Pigb (GPI alpha-1,2-mannosyltransferase 3) in Mus musculus

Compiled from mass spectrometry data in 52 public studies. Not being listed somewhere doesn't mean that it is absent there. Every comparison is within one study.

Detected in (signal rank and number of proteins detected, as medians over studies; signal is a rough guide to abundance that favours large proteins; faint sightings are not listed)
- γδT17 cells	#1500 of 6100 (1 study)
- pancreas	#2900 of 7400 (2 studies, 2500 to 3400)
- blood progenitor cells	#3200 of 8300 (1 study)
- embryonic fibroblasts	#3600 of 8900 (2 studies, 1100 to 6000)
- MIN6 cells	#3700 of 8300 (1 study)
- bone marrow inflammatory monocytes	#3700 of 6700 (1 study)
- late 2-cell embryo	#3400 of 5200 (2 studies, 3200 to 3500)
- mini-oocytes	#3700 of 6000 (1 study)
- spinal cord macrophages	#4300 of 8400 (1 study)
- T cells	#4100 of 7400 (1 study)
- jejunum	#4300 of 7600 (2 studies, 3300 to 5200)
- retina	#4000 of 6700 (2 studies, 3800 to 4100)
- posterior presomitic mesoderm	#4300 of 7800 (1 study)
- thoracic aorta	#4400 of 7900 (1 study)
- somites	#4400 of 7800 (1 study)
- intestinal epithelial cells	#4300 of 7300 (1 study)
- pancreatic islets	#4700 of 8500 (2 studies, 3900 to 5400)
- stomach	#4400 of 7700 (1 study)
- IMG microglial cells	#4600 of 7700 (2 studies, 4300 to 4800)
- microglia	#4900 of 8500 (2 studies, 3800 to 5900)
- Neuro-2a cells	#4500 of 7200 (2 studies, 4300 to 4700)
- liver	#4100 of 6000 (7 studies, 3400 to 6600)
- colon epithelial cells	#4500 of 7300 (2 studies, 4500 to 4600)
- MH22a cells	#4300 of 6300 (1 study)
- anterior presomitic mesoderm	#4800 of 7800 (1 study)
- pancreatic cancer cells	#4600 of 7100 (1 study)
- splenic red pulp macrophages	#4400 of 6400 (1 study)
- CD4+ T cells	#4800 of 7100 (1 study)
- hepatocytes	#5000 of 7700 (2 studies)
- hepatoma cells	#5300 of 8600 (1 study)
- intestine	#5200 of 8000 (1 study)
- Th2 cells	#4900 of 7200 (1 study)
- kidney	#5600 of 9000 (2 studies, 5000 to 6300)
- glomeruli	#6000 of 9700 (1 study)
- brain	#6500 of 9500 (2 studies, 5600 to 7300)

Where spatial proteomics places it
- endoplasmic reticulum and golgi apparatus	E14TG2a cells

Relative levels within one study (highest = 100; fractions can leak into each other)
- fractions of 4T1 cells: motile vesicles 100, 2800 g pellet 56, blebbisomes 32, large extracellular vesicles 14

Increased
- Usp30 knockout vs wild type, IL-2 maintained [in vitro activated cytotoxic T lymphocytes from mouse, maintained in IL-2]: 1.6-fold (n=4)
- Usp30 knockout vs wild type, both restimulated with anti-CD3 for 4.5 h [in vitro activated cytotoxic T lymphocytes from mouse, maintained in IL-2]: 1.8-fold (n=4)
- CYLD-deficient vs wild-type, day 3 of reprogramming [mouse embryonic fibroblasts and early iPSC colonies during reprogramming with Yamanaka factors]: 1.6-fold (n=3)
- CYLD-deficient vs wild-type, day 4 of reprogramming [mouse embryonic fibroblasts and early iPSC colonies during reprogramming with Yamanaka factors]: 1.7-fold (n=3)
- hepatocyte-specific Atg7 knockout vs control [cytoplasmic fraction of livers from 3-month-old C57BL/6 mice]: 3.2-fold
- hepatocyte Atg7 knockout with p62 S351A vs control [cytoplasmic fraction of livers from 3-month-old C57BL/6 mice]: 2.1-fold

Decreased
- activated vs naive [primary B cells from mouse lymph nodes]: 2.3-fold (n=3)
- LPS and IL-4 (24 h) vs naive [CD19+ B cells sorted from lymph nodes of adult C57BL/6 mice]: 2.8-fold (n=3)
- TLR9 ligand added vs none, in wild-type B cells stimulated with anti-IgM and anti-CD40 [splenic CD23+ B cells from mice, purified and stimulated in vitro]: 1.4-fold (n=4)
- TLR9 ligand added vs none, in Rock1 knockout B cells stimulated with anti-IgM and anti-CD40 [splenic CD23+ B cells from mice, purified and stimulated in vitro]: 1.3-fold (n=4)
- anti-IgM (40 h) vs naive [B cells purified from lymph nodes of adult C57BL/6 mice]: 6.8-fold (n=3)
- anti-IgM + anti-CD40 (40 h) vs naive [B cells purified from lymph nodes of adult C57BL/6 mice]: 5.9-fold (n=3)
- anti-IgM + anti-CD40 + IL-4 (40 h) vs naive [B cells purified from lymph nodes of adult C57BL/6 mice]: 3.4-fold (n=3)
- anti-IgM + IL-4 (40 h) vs naive [B cells purified from lymph nodes of adult C57BL/6 mice]: 6.5-fold (n=3)
- 450 mOsm/l medium vs 350 mOsm/l control, both at 37 °C [quiescent primary lung fibroblasts from mice, grown to confluence in culture]: 1.3-fold (n=2)

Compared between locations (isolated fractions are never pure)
- MoVes vs large EVs [extracellular vesicles from mouse 4T1 breast cancer cells]: 4.9-fold higher (n=3)